LZIC, Leucine zipper and CTNNBIP1 domain containing in Canis lupus

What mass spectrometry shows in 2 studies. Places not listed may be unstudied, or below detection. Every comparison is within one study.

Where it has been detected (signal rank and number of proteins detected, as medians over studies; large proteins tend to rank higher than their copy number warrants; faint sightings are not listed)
• endothelial colony-forming cells — no. 1900 of 7200 (1 study)

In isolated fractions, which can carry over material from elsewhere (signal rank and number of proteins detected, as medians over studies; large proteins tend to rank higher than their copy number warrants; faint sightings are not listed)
• jejunum, mucus — no. 630 of 3500 (1 study)
• duodenum, mucus — no. 630 of 3300 (1 study)
• ileum, mucus — no. 830 of 3100 (1 study)